== Flotillin (Flot2) in Mesocricetus auratus ==

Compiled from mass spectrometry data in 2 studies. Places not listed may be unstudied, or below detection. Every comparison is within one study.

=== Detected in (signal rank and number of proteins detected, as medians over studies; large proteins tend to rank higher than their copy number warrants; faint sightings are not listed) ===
• BHK-21 cells [#500 of 7000 (1 study)]
• inferior colliculus [#2100 of 5000 (1 study)]

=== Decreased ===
• 4 °C cold exposure vs 37 °C, in hamster BHK-21 fibroblast cells: 1.5x (n=4)